# Serine/threonine-protein phosphatase (VIT_06s0004g00830), Vitis vinifera

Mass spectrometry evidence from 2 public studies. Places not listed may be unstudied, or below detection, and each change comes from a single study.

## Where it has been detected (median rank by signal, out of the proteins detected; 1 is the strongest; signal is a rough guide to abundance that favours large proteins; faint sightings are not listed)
berry mesocarp: no. 700 of 1400 (1 study)
leaf (Vitis vinifera with Grapevine red blotch virus): no. 1200 of 3000 (1 study)
young leaf: no. 1200 of 2400 (1 study)
young leaf (Vitis vinifera with Grapevine red blotch virus): no. 1200 of 2400 (1 study)
leaf: no. 1400 of 2900 (1 study)
leaf petiole (Vitis vinifera with Grapevine red blotch virus): no. 1800 of 4000 (1 study)
leaf petiole: no. 2100 of 3900 (1 study)